**Candida albicans PDX3 (pyridoxal 5'-phosphate synthase)**

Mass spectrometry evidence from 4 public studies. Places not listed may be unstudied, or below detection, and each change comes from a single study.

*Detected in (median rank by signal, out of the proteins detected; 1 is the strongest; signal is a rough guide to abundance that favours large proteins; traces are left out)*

cultured cells  rank 870 of 3600 (3 studies, 470 to 1100)
bone marrow-derived macrophages (Mus musculus with Candida albicans)  rank 2700 of 9300 (1 study)

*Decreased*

Candida albicans SC5314 cells; Spider medium vs YNB minimal medium: 2.5× (n=4)